== YtxH domain-containing protein (BT_3736) in Bacteroides thetaiotaomicron [Q8A1D0] ==

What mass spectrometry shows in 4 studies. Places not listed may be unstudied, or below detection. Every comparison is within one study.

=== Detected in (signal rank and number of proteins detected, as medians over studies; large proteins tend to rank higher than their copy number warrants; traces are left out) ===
cultured cells [no. 530 of 2000 (3 studies, 370 to 1300)]
cultured cells (Bacteroides thetaiotaomicron with Agathobacter rectalis) [no. 1200 of 2000 (1 study)]

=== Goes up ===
glucose-6-phosphate dehydrogenase (BT1221) deletion vs wild type [outer membrane vesicles from cultures of Bacteroides thetaiotaomicron VPI-5482]: 6.6x (n=5)
BT1221 (G6PDH) deletion vs wild type [whole cells of Bacteroides thetaiotaomicron VPI-5482]: 6.7x (n=6)
rokA (glucokinase) deletion vs wild type [whole cells of Bacteroides thetaiotaomicron VPI-5482]: 11x (n=5)
rokA deletion in ppGpp0 background vs ppGpp0 alone [whole cells of Bacteroides thetaiotaomicron VPI-5482]: 3.6x (n=6)

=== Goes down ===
ppGpp0 in rokA deletion vs rokA deletion alone [whole cells of Bacteroides thetaiotaomicron VPI-5482]: 4.6x (n=5)